PADI6 (Inactive protein-arginine deiminase type-6), Homo sapiens

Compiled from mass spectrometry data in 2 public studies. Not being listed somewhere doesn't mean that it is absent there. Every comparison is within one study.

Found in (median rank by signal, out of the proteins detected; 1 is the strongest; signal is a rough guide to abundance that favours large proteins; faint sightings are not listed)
• germinal vesicle oocytes [no. 3 of 6000 (1 study)]
• oocytes [no. 2 of 1900 (1 study)]
• 2-cell embryo [no. 5 of 6100 (1 study)]
• blastocyst [no. 6 of 5800 (1 study)]